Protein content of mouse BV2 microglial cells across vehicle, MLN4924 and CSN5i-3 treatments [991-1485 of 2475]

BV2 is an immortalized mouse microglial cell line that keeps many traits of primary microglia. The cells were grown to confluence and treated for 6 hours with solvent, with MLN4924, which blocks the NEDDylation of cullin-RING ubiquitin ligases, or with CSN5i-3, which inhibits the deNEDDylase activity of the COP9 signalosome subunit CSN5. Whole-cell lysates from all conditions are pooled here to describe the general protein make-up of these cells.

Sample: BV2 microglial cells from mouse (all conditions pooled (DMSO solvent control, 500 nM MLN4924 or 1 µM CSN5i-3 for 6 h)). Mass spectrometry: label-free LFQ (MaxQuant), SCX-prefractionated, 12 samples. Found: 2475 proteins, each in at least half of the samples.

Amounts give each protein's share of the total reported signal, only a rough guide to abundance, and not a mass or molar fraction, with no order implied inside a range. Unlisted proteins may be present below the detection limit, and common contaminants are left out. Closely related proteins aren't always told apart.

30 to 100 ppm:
  Aaas Aladin
  Aatf Protein AATF
  Abcf1 ATP-binding cassette sub-family F member 1
  Abhd12 Lysophosphatidylserine lipase ABHD12
  Abr Active breakpoint cluster region-related protein
  Abracl Costars family protein ABRACL
  Acat2 Acetyl-CoA acetyltransferase, cytosolic
  Acot2/Acot1 Acyl-coenzyme A thioesterase 2, mitochondrial
  Acox3 Peroxisomal acyl-coenzyme A oxidase 3
  Actr1a Alpha-centractin
  Actr1b Beta-centractin
  Acyp1 Acylphosphatase-1
  Adi1 Acireductone dioxygenase
  Adk Adenosine kinase
  Afdn Afadin
  Aga N(4)-(beta-N-acetylglucosaminyl)-L-asparaginase
  Agps Alkyldihydroxyacetonephosphate synthase, peroxisomal
  Ahcyl1 S-adenosylhomocysteine hydrolase-like protein 1
  Aip AH receptor-interacting protein
  Akr1b10 aldose reductase
  Ankfy1 Rabankyrin-5
  Ap1g1 AP-1 complex subunit gamma-1
  Ap2a2 AP-2 complex subunit alpha-2
  Ap2m1 AP-2 complex subunit mu
  Ap3d1 AP-3 complex subunit delta-1
  Apeh Acylamino-acid-releasing enzyme
  Arf4 ADP-ribosylation factor 4
  Arhgef1 Rho guanine nucleotide exchange factor 1
  Asah1 Acid ceramidase
  Asph Aspartyl/asparaginyl beta-hydroxylase
  Asrgl1 Isoaspartyl peptidase/L-asparaginase
  Atad1 Outer mitochondrial transmembrane helix translocase
  Atg7 Ubiquitin-like modifier-activating enzyme ATG7
  Atp5f1e ATP synthase F(1) complex subunit epsilon, mitochondrial
  Atp5mk ATP synthase F(0) complex subunit k, mitochondrial
  Atp6ap1 V-type proton ATPase subunit S1
  Atxn10 Ataxin-10
  Atxn2l Ataxin-2-like protein
  Atxn3 Ataxin-3
  Aup1 Lipid droplet-regulating VLDL assembly factor AUP1
  B2m Beta-2-microglobulin
  Bag6 Large proline-rich protein BAG6
  Bclaf1 Bcl-2-associated transcription factor 1
  Bin1 Myc box-dependent-interacting protein 1
  Birc6 Dual E2 ubiquitin-conjugating enzyme/E3 ubiquitin-protein ligase BIRC6
  Bola1 BolA-like protein 1
  Btf3 Transcription factor BTF3
  Btf3l4 Transcription factor BTF3 homolog 4
  Cab39 Calcium-binding protein 39
  Camk1 Calcium/calmodulin-dependent protein kinase type 1
  Camk2d Calcium/calmodulin-dependent protein kinase type II subunit delta
  Caprin1 Caprin-1
  Cars1 Cysteine--tRNA ligase, cytoplasmic
  Casp1 Caspase-1
  Casp6 Caspase-6
  Ccar1 Cell division cycle and apoptosis regulator protein 1
  Ccdc22 Coiled-coil domain-containing protein 22
  Cd2ap CD2-associated protein
  Cd9 CD9 antigen
  Cdc5l Cell division cycle 5-like protein
  Cdk4 Cyclin-dependent kinase 4
  Cebpz CCAAT/enhancer-binding protein zeta
  Cenpv Centromere protein V
  Cherp Calcium homeostasis endoplasmic reticulum protein
  Chordc1 Cysteine and histidine-rich domain-containing protein 1
  Ckap5 Cytoskeleton-associated protein 5
  Clpp ATP-dependent Clp protease proteolytic subunit, mitochondrial
  Clpx ATP-dependent clpX-like chaperone, mitochondrial
  Cltb Clathrin light chain B
  Cluh Clustered mitochondria protein homolog
  Coasy Bifunctional coenzyme A synthase
  Colec12 Collectin-12
  Commd10 COMM domain-containing protein 10
  Commd2 COMM domain-containing protein 2
  Commd3 COMM domain-containing protein 3
  Copb2 Coatomer subunit beta'
  Cops3 COP9 signalosome complex subunit 3
  Cops5 COP9 signalosome complex subunit 5
  Cops6 COP9 signalosome complex subunit 6
  Cops8 COP9 signalosome complex subunit 8
  Coro7 Coronin-7
  Cox7a2 Cytochrome c oxidase subunit 7A2, mitochondrial
  Cpne1 Copine-1
  Creg1 Protein CREG1
  Cryz Quinone oxidoreductase
  Csrp1 Cysteine and glycine-rich protein 1
  Cstf2 Cleavage stimulation factor subunit 2
  Ctnnd1 Catenin delta-1
  Ctps1 CTP synthase 1
  Ctps2 CTP synthase 2
  Ctsl Procathepsin L
  Cul4b Cullin-4B
  Cyb5b Cytochrome b5 type B
  Dap3 Small ribosomal subunit protein mS29
  Dazap1 DAZ-associated protein 1
  Dbnl Drebrin-like protein
  Dcps m7GpppX diphosphatase
  Dctn1 Dynactin subunit 1
  Ddi2 Protein DDI1 homolog 2
  Ddt D-dopachrome decarboxylase
  Ddx19a ATP-dependent RNA helicase DDX19A
  Ddx27 Probable ATP-dependent RNA helicase DDX27
  Ddx42 ATP-dependent RNA helicase DDX42
  Ddx47 Probable ATP-dependent RNA helicase DDX47
  Ddx6 Probable ATP-dependent RNA helicase DDX6
  Dglucy D-glutamate cyclase, mitochondrial
  Dhrs1 Dehydrogenase/reductase SDR family member 1
  Diaph1 Protein diaphanous homolog 1
  Dnaja1 DnaJ homolog subfamily A member 1
  Dnajb11 DnaJ homolog subfamily B member 11
  Dnase2 Deoxyribonuclease-2-alpha
  Dock2 Dedicator of cytokinesis protein 2
  Dpm1 Dolichol-phosphate mannosyltransferase subunit 1
  Dpy30 Protein dpy-30 homolog
  Drg1 Developmentally-regulated GTP-binding protein 1
  Dynll1 Dynein light chain 1, cytoplasmic
  Dynlrb1 Dynein light chain roadblock-type 1
  Eci1 Enoyl-CoA delta isomerase 1, mitochondrial
  Edc4 Enhancer of mRNA-decapping protein 4
  Edf1 Endothelial differentiation-related factor 1
  Eea1 Early endosome antigen 1
  Eef1e1 Eukaryotic translation elongation factor 1 epsilon-1
  Ehd1 EH domain-containing protein 1
  Elac2 Zinc phosphodiesterase ELAC protein 2
  Elmo2 Engulfment and cell motility protein 2
  Elob Elongin-B
  Elp1 Elongator complex protein 1
  Emb Embigin
  Eml2 Echinoderm microtubule-associated protein-like 2
  Epb41l2 Band 4.1-like protein 2
  Eps15l1 Epidermal growth factor receptor substrate 15-like 1
  Eral1 GTPase Era, mitochondrial
  Erap1 Endoplasmic reticulum aminopeptidase 1
  Erlin2 Erlin-2
  Ewsr1 RNA-binding protein EWS
  Fam162a Protein FAM162A
  Fam50a/Fam50b Protein FAM50A
  Fam98a Protein FAM98A
  Fam98b Protein FAM98B
  Fcgr2 Low affinity immunoglobulin gamma Fc region receptor II
  Fen1 Flap endonuclease 1
  Fis1 Mitochondrial fission 1 protein
  Fkbp11 Peptidyl-prolyl cis-trans isomerase FKBP11
  Flii Protein flightless-1 homolog
  Fundc2 FUN14 domain-containing protein 2
  Gaa Lysosomal alpha-glucosidase
  Galm Galactose mutarotase
  Gatd3 Glutamine amidotransferase-like class 1 domain-containing protein 3, mitochondrial
  Gclc Glutamate--cysteine ligase catalytic subunit
  Gdi1 Rab GDP dissociation inhibitor alpha
  Gfus GDP-L-fucose synthase
  Gga1 Golgi associated, gamma adaptin ear containing, ARF binding protein 1
  Glb1 Beta-galactosidase
  Glg1 Golgi apparatus protein 1
  Glrx Glutaredoxin-1
  Gls Glutaminase kidney isoform, mitochondrial
  Gm2a Ganglioside GM2 activator
  Gnai3 Guanine nucleotide-binding protein G(i) subunit alpha-3
  Gnas Guanine nucleotide-binding protein G(s) subunit alpha isoforms short
  Gng12 Guanine nucleotide-binding protein G(I)/G(S)/G(O) subunit gamma-12
  Gng5 Guanine nucleotide-binding protein G(I)/G(S)/G(O) subunit gamma-5
  Gnl3 Guanine nucleotide-binding protein-like 3
  Gorasp2 Golgi reassembly-stacking protein 2
  Gpt Alanine aminotransferase 1
  Grb2 Growth factor receptor-bound protein 2
  Gss Glutathione synthetase
  Gtf2f1 General transcription factor IIF subunit 1
  Gtf2f2 General transcription factor IIF subunit 2
  Gtpbp4 GTP-binding protein 4
  H2-K1 H-2 class I histocompatibility antigen, K-B alpha chain
  Hagh Hydroxyacylglutathione hydrolase, mitochondrial
  Hcls1 Hematopoietic lineage cell-specific protein
  Hdac1 Histone deacetylase 1
  Hdhd2 Haloacid dehalogenase-like hydrolase domain-containing protein 2
  Hgs Hepatocyte growth factor-regulated tyrosine kinase substrate
  Hibch 3-hydroxyisobutyryl-CoA hydrolase, mitochondrial
  Hnrnpdl Heterogeneous nuclear ribonucleoprotein D-like
  Hnrnpul1 Heterogeneous nuclear ribonucleoprotein U-like protein 1
  Hs1bp3 HCLS1-binding protein 3
  Hsd17b8 (3R)-3-hydroxyacyl-CoA dehydrogenase
  Hspa14 Heat shock 70 kDa protein 14
  Htra2 Serine protease HTRA2, mitochondrial
  Huwe1 E3 ubiquitin-protein ligase HUWE1
  Hypk Huntingtin-interacting protein K
  Iars2 Isoleucine--tRNA ligase, mitochondrial
  Icam1 Intercellular adhesion molecule 1
  Idh3g Isocitrate dehydrogenase [NAD] subunit gamma 1, mitochondrial
  Ifi204 Interferon-activable protein 204
  Ilf3 Interleukin enhancer-binding factor 3
  Impa1 Inositol monophosphatase 1
  Impdh1 Inosine-5'-monophosphate dehydrogenase 1
  Inpp5d Phosphatidylinositol 3,4,5-trisphosphate 5-phosphatase 1
  Ipo4 Importin-4
  Irf2bpl Probable E3 ubiquitin-protein ligase IRF2BPL
  Itgax Integrin alpha-X
  Itpa Inosine triphosphate pyrophosphatase
  Kpna2 Importin subunit alpha-1
  Ktn1 Kinectin
  Lactb2 Endoribonuclease LACTB2
  Larp1 La-related protein 1
  Larp4 La-related protein 4
  Lgmn Legumain
  Lman2 Vesicular integral-membrane protein VIP36
  Lmnb2 Lamin-B2
  Lsm2 U6 snRNA-associated Sm-like protein LSm2
  Lsm3 U6 snRNA-associated Sm-like protein LSm3
  Lsp1 Lymphocyte-specific protein 1
  Luc7l2 Putative RNA-binding protein Luc7-like 2
  Lypla1 Acyl-protein thioesterase 1
  Lyplal1 Lysophospholipase-like protein 1
  Macf1 Actin cross-linking family 7
  Map1s Microtubule-associated protein 1S
  Map2k1 Dual specificity mitogen-activated protein kinase kinase 1
  Map3k20 Mitogen-activated protein kinase kinase kinase 20
  Mapk3 Mitogen-activated protein kinase 3
  Mat2b Methionine adenosyltransferase 2 subunit beta
  Mccc1 Methylcrotonoyl-CoA carboxylase subunit alpha, mitochondrial
  Mcl1 Induced myeloid leukemia cell differentiation protein Mcl-1 homolog
  Mcm2 DNA replication licensing factor MCM2
  Mcm5 DNA replication licensing factor MCM5
  Mcm6 DNA replication licensing factor MCM6
  Me2 NAD-dependent malic enzyme, mitochondrial
  Mesd LRP chaperone MESD
  Metap1 Methionine aminopeptidase 1
  Mindy1 Ubiquitin carboxyl-terminal hydrolase MINDY-1
  Mmut Methylmalonyl-CoA mutase, mitochondrial
  Mogs Mannosyl-oligosaccharide glucosidase
  Mpst 3-mercaptopyruvate sulfurtransferase
  Mroh1 Maestro heat-like repeat-containing protein family member 1
  Mrpl37 Large ribosomal subunit protein mL37
  Mrpl4 Large ribosomal subunit protein uL4m
  Mrps17 Small ribosomal subunit protein uS17m
  Mrto4 mRNA turnover protein 4 homolog
  Msh6 DNA mismatch repair protein Msh6
  Msto1 Protein misato homolog 1
  Mta2 Metastasis-associated protein MTA2
  Mthfd2 Bifunctional methylenetetrahydrofolate dehydrogenase/cyclohydrolase, mitochondrial
  Mvd Diphosphomevalonate decarboxylase
  Myl12b/Myl9 Myosin regulatory light chain 12B
  Myo1e Unconventional myosin-Ie
  Myo1g Unconventional myosin-Ig
  Myo5a Unconventional myosin-Va
  Nadk2 NAD kinase 2, mitochondrial
  Naga Alpha-N-acetylgalactosaminidase
  Nagk N-acetyl-D-glucosamine kinase
  Naglu Alpha-N-acetylglucosaminidase
  Nans N-acetylneuraminate-9-phosphate synthase
  Nap1l4 Nucleosome assembly protein 1-like 4
  Ncf1 Neutrophil cytosol factor 1
  Ncf4 Neutrophil cytosol factor 4
  Ncstn Nicastrin
  Ndufa10 NADH dehydrogenase [ubiquinone] 1 alpha subcomplex subunit 10, mitochondrial
  Ndufa12 NADH dehydrogenase [ubiquinone] 1 alpha subcomplex subunit 12
  Ndufa2 NADH dehydrogenase [ubiquinone] 1 alpha subcomplex subunit 2
  Ndufa5 NADH dehydrogenase [ubiquinone] 1 alpha subcomplex subunit 5
  Ndufab1 Acyl carrier protein, mitochondrial
  Ndufb10 NADH dehydrogenase [ubiquinone] 1 beta subcomplex subunit 10
  Ndufb4 NADH dehydrogenase [ubiquinone] 1 beta subcomplex subunit 4
  Ndufc2 NADH dehydrogenase [ubiquinone] 1 subunit C2
  Ndufs2 NADH dehydrogenase [ubiquinone] iron-sulfur protein 2, mitochondrial
  Ndufs4 NADH dehydrogenase [ubiquinone] iron-sulfur protein 4, mitochondrial
  Ndufs6 NADH dehydrogenase [ubiquinone] iron-sulfur protein 6, mitochondrial
  Ndufv1 NADH dehydrogenase [ubiquinone] flavoprotein 1, mitochondrial
  Ndufv2 NADH dehydrogenase [ubiquinone] flavoprotein 2, mitochondrial
  Nefh Neurofilament heavy polypeptide
  Nfs1 Cysteine desulfurase
  Nfu1 NFU1 iron-sulfur cluster scaffold homolog, mitochondrial
  Niban2 Protein Niban 2
  Nipsnap3b Protein NipSnap homolog 3B
  Nisch Nischarin
  Nit1 Deaminated glutathione amidase
  Nit2 Omega-amidase NIT2
  Nle1 Notchless protein homolog 1
  Nmt1 Glycylpeptide N-tetradecanoyltransferase 1
  Nnt NAD(P) transhydrogenase, mitochondrial
  Nol11 Nucleolar protein 11
  Nol6 Nucleolar protein 6
  Nomo1 BOS complex subunit NOMO1
  Nop14 Nucleolar protein 14
  Npc1 NPC intracellular cholesterol transporter 1
  Npepl1 Probable aminopeptidase NPEPL1
  Npm3 Nucleoplasmin-3
  Nras GTPase NRas
  Nrdc Nardilysin
  Nsa2 Ribosome biogenesis protein NSA2 homolog
  Nt5c 5'(3')-deoxyribonucleotidase, cytosolic type
  Nub1 NEDD8 ultimate buster 1
  Nudt21 Cleavage and polyadenylation specificity factor subunit 5
  Numa1 Nuclear mitotic apparatus protein 1
  Nup205 Nucleoporin 205
  Nup214 Nuclear pore complex protein Nup214
  Nup35 Nucleoporin NUP35
  Nup98 Nuclear pore complex protein Nup98-Nup96
  Ogdhl 2-oxoglutarate dehydrogenase-like, mitochondrial
  Ogfr Opioid growth factor receptor
  Ogt UDP-N-acetylglucosamine--peptide N-acetylglucosaminyltransferase 110 kDa subunit
  Oxsr1 Serine/threonine-protein kinase OSR1
  Pdap1 28 kDa heat- and acid-stable phosphoprotein
  Pdlim5 PDZ and LIM domain protein 5
  Pds5a Sister chromatid cohesion protein PDS5 homolog A
  Pes1 Pescadillo homolog
  Pfdn1 Prefoldin subunit 1
  Pfdn5 Prefoldin subunit 5
  Pfkm ATP-dependent 6-phosphofructokinase, muscle type
  Pgam2 Phosphoglycerate mutase 2
  Pi4k2a Phosphatidylinositol 4-kinase type 2-alpha
  Pkn1 Serine/threonine-protein kinase N1
  Pla2g15 Lysosomal phospholipase A and acyltransferase
  Plbd2 Putative phospholipase B-like 2
  Plcb2 1-phosphatidylinositol 4,5-bisphosphate phosphodiesterase beta-2
  Plekhf1 Pleckstrin homology domain-containing family F member 1
  Plod3 Multifunctional procollagen lysine hydroxylase and glycosyltransferase LH3
  Plrg1 Pleiotropic regulator 1
  Pmm2 Phosphomannomutase 2
  Pnkp Bifunctional polynucleotide phosphatase/kinase
  Pnp Purine nucleoside phosphorylase
  Pnpt1 Polyribonucleotide nucleotidyltransferase 1, mitochondrial
  Polr2a DNA-directed RNA polymerase II subunit RPB1
  Polr2e DNA-directed RNA polymerases I, II, and III subunit RPABC1
  Pon3 Serum paraoxonase/lactonase 3
  Por NADPH--cytochrome P450 reductase
  Ppa2 Inorganic pyrophosphatase 2, mitochondrial
  Ppic Peptidyl-prolyl cis-trans isomerase C
  Ppif Peptidyl-prolyl cis-trans isomerase F, mitochondrial
  Ppm1g Protein phosphatase 1G
  Ppp1cc Serine/threonine-protein phosphatase PP1-gamma catalytic subunit
  Ppp1r7 Protein phosphatase 1 regulatory subunit 7
  Ppp2ca/Ppp2cb Serine/threonine-protein phosphatase 2A catalytic subunit alpha isoform
  Ppp2r2a Serine/threonine-protein phosphatase 2A 55 kDa regulatory subunit B alpha isoform
  Prkar1a cAMP-dependent protein kinase type I-alpha regulatory subunit
  Prkcd Protein kinase C delta type
  Prpf3 U4/U6 small nuclear ribonucleoprotein Prp3
  Prpf6 Pre-mRNA-processing factor 6
  Prrc2c Protein PRRC2C
  Psma2 Proteasome subunit alpha type-2
  Psmb3 Proteasome subunit beta type-3
  Psmb4 Proteasome subunit beta type-4
  Psmd9 26S proteasome non-ATPase regulatory subunit 9
  Psmg1 Proteasome assembly chaperone 1
  Psph Phosphoserine phosphatase
  Ptbp3 Polypyrimidine tract-binding protein 3
  Pter N-acetyltaurine hydrolase
  Ptgr1 Prostaglandin reductase 1
  Ptgr3 Prostaglandin reductase-3
  Ptgs1 Prostaglandin G/H synthase 1
  Ptpa Serine/threonine-protein phosphatase 2A activator
  Ptpn23 Tyrosine-protein phosphatase non-receptor type 23
  Ptrh2 Peptidyl-tRNA hydrolase 2, mitochondrial
  Pvr Cd155
  Pycr3 Pyrroline-5-carboxylate reductase 3
  Qdpr Dihydropteridine reductase
  Qki KH domain-containing RNA-binding protein QKI
  Rab1b Ras-related protein Rab-1B
  Rab2a/Rab2b Ras-related protein Rab-2A
  Rab31 Ras-related protein Rab-31
  Rab8a Ras-related protein Rab-8A
  Rab9a Ras-related protein Rab-9A
  Rae1 mRNA export factor
  Ranbp3 Ran-binding protein 3
  Rap1gds1 Rap1 GTPase-GDP dissociation stimulator 1
  Rap2b Ras-related protein Rap-2b
  Rbbp4 Histone-binding protein RBBP4
  Rbm25 RNA-binding protein 25
  Rbm26 RNA-binding protein 26
  Rbm3 RNA-binding protein 3
  Rdx Radixin
  Rhoa Transforming protein RhoA
  Rhox5 Homeobox protein Rhox5
  Rpia Ribose-5-phosphate isomerase
  Rpl7l1 Large ribosomal subunit protein uL30-like 1
  Rpp30 Ribonuclease P protein subunit p30
  Rps15 Small ribosomal subunit protein uS19
  Rrp12 RRP12-like protein
  Rrp1b Ribosomal RNA processing protein 1 homolog B
  Rrs1 Ribosome biogenesis regulatory protein homolog
  S100a11 Protein S100-A11
  Samm50 Sorting and assembly machinery component 50 homolog
  Sbds Ribosome maturation protein SBDS
  Scamp1 Secretory carrier-associated membrane protein 1
  Scfd1 Sec1 family domain-containing protein 1
  Scp2 Sterol carrier protein 2
  Sdf2l1 Stromal cell-derived factor 2-like protein 1
  Sec23b Protein transport protein Sec23B
  Sec24c Sec24 related gene family, member C (S. cerevisiae)
  Sec24d SEC24 homolog D, COPII coat complex component
  Sec61g Protein transport protein Sec61 subunit gamma
  Sephs1 Selenide, water dikinase 1
  Septin11 Septin-11
  Septin6 Septin-6
  Septin9 Septin-9
  Sf3a3 Splicing factor 3A subunit 3
  Sfxn1 Sideroflexin-1
  Sfxn3 Sideroflexin-3
  Sh3glb1 Endophilin-B1
  Shmt1 Serine hydroxymethyltransferase, cytosolic
  Shtn1 Shootin-1
  Skic8 Superkiller complex protein 8
  Skp1 S-phase kinase-associated protein 1
  Slc16a1 Monocarboxylate transporter 1
  Slc25a1 Tricarboxylate transport protein, mitochondrial
  Slc25a12 Electrogenic aspartate/glutamate antiporter SLC25A12, mitochondrial
  Slk STE20-like serine/threonine-protein kinase
  Smap2 Stromal membrane-associated protein 2
  Smarcc1 SWI/SNF complex subunit SMARCC1
  Smu1 WD40 repeat-containing protein SMU1
  Snrnp40 U5 small nuclear ribonucleoprotein 40 kDa protein
  Snx6 Sorting nexin-6
  Snx8 Sorting nexin-8
  Sqstm1 Sequestosome-1
  Srp72 Signal recognition particle subunit SRP72
  Srpk1 SRSF protein kinase 1
  Srrm1 Serine/arginine repetitive matrix protein 1
  Srsf11 Serine and arginine-rich splicing factor 11
  Srsf5 Serine/arginine-rich splicing factor 5
  Ssbp1 Single-stranded DNA-binding protein, mitochondrial
  Ssr1 Translocon-associated protein subunit alpha
  Ssr4 Translocon-associated protein subunit delta
  Stam2 Signal transducing adapter molecule 2
  Stk24 Serine/threonine-protein kinase 24
  Stmn1 Stathmin
  Stom Stomatin
  Stx12 Syntaxin-12
  Stx7 Syntaxin-7
  Supt5h Transcription elongation factor SPT5
  Sypl1 Synaptophysin-like protein 1
  Tars2 Threonine--tRNA ligase, mitochondrial
  Tbca Tubulin-specific chaperone A
  Tbl3 Transducin beta-like protein 3
  Tcerg1 Transcription elongation regulator 1
  Tcof1 Treacle protein
  Tex101 Testis-expressed protein 101
  Tfg PB1 domain-containing protein
  Thumpd1 THUMP domain-containing protein 1
  Tigar Fructose-2,6-bisphosphatase TIGAR
  Timm10 Mitochondrial import inner membrane translocase subunit Tim10
  Timm9 Mitochondrial import inner membrane translocase subunit Tim9
  Tjp2 Tight junction protein 2
  Tmx1 Thioredoxin-related transmembrane protein 1
  Tnfaip2 Tumor necrosis factor alpha-induced protein 2
  Tollip Toll-interacting protein
  Tom1 Target of Myb1 membrane trafficking protein
  Tomm40 Mitochondrial import receptor subunit TOM40 homolog
  Tomm70 Mitochondrial import receptor subunit TOM70
  Tor1aip1 Torsin-1A-interacting protein 1
  Tpm1 Tropomyosin alpha-1 chain
  Trim25 E3 ubiquitin/ISG15 ligase TRIM25
  Trim33 E3 ubiquitin-protein ligase TRIM33
  Trip12 E3 ubiquitin-protein ligase TRIP12
  Trmt112 Multifunctional methyltransferase subunit TRM112-like protein
  Trmt6 tRNA (adenine(58)-N(1))-methyltransferase non-catalytic subunit TRM6
  Trpv2 Transient receptor potential cation channel subfamily V member 2
  Tsfm Elongation factor Ts, mitochondrial
  Tst Thiosulfate sulfurtransferase
  Twf2 Twinfilin-2
  U2af1 Splicing factor U2AF 35 kDa subunit
  Uba6 Ubiquitin-like modifier-activating enzyme 6
  Ube2i SUMO-conjugating enzyme UBC9
  Ube2k Ubiquitin-conjugating enzyme E2 K
  Ube2q1 Ubiquitin-conjugating enzyme E2 Q1
  Ubr4 E3 ubiquitin-protein ligase UBR4
  Ufc1 Ubiquitin-fold modifier-conjugating enzyme 1
  Ufsp2 Ufm1-specific protease 2
  Umps Uridine 5'-monophosphate synthase
  Uqcrb Cytochrome b-c1 complex subunit 7
  Uqcrfs1 Cytochrome b-c1 complex subunit Rieske, mitochondrial
  Uqcrq Cytochrome b-c1 complex subunit 8
  Usp9x Ubiquitin carboxyl-terminal hydrolase 9X
  Utp14a U3 small nucleolar RNA-associated protein 14 homolog A
  Utp15 U3 small nucleolar RNA-associated protein 15 homolog
  Utp18 U3 small nucleolar RNA-associated protein 18 homolog
  Utp20 Small subunit processome component 20 homolog
  Vac14 Protein VAC14 homolog
  Vav1 Proto-oncogene vav
  Vcl Vinculin
  Vma22 Vacuolar ATPase assembly protein VMA22
  Vps26c Vacuolar protein sorting-associated protein 26C
  Vps52 Vacuolar protein sorting-associated protein 52 homolog
  Vrk1 Serine/threonine-protein kinase VRK1
  Wdr12 Ribosome biogenesis protein WDR12
  Wdr18 WD repeat-containing protein 18
  Wdr26 WD repeat-containing protein 26
  Wdr3 WD repeat-containing protein 3
  Wdr81 WD repeat-containing protein 81
  Wdr91 WD repeat-containing protein 91
  Xrcc5 X-ray repair cross-complementing protein 5
  Xrcc6 X-ray repair cross-complementing protein 6
  Xrn2 5'-3' exoribonuclease 2
  Zc3hav1 Zinc finger CCCH-type antiviral protein 1
  Znf622 Cytoplasmic 60S subunit biogenesis factor ZNF622
  Zpr1 Zinc finger protein ZPR1
  Zyx Zyxin

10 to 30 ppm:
  Capn2 Calpain-2 catalytic subunit
  Clybl Citramalyl-CoA lyase, mitochondrial
  Gatd1 Glutamine amidotransferase-like class 1 domain-containing protein 1
  Gtf2i General transcription factor II-I